## Rattus norvegicus Tmtc4 (Dolichyl-phosphate-mannose--protein mannosyltransferase)

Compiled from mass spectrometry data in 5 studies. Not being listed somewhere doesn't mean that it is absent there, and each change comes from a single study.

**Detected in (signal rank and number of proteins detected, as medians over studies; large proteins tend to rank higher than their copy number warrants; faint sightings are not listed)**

- neurointermediate lobe of pituitary [rank 3100 of 7300 (2 studies, 1500 to 4700)]
- spinal cord [rank 4900 of 7100 (1 study)]
- INS-1E cells [rank 6700 of 10000 (1 study)]

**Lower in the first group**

- 3 days of differentiation vs undifferentiated myoblasts [membrane-enriched fraction of rat L6 myoblast cell line differentiated into myotubes]: 1.4x (n=3)
- 7-day myotubes vs undifferentiated myoblasts [membrane-enriched fraction of rat L6 myoblast cell line differentiated into myotubes]: 1.6x (n=3)

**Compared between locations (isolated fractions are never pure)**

- membrane fraction vs total lysate [Rattus norvegicus INS-1E cells]: 1.8x higher (n=3)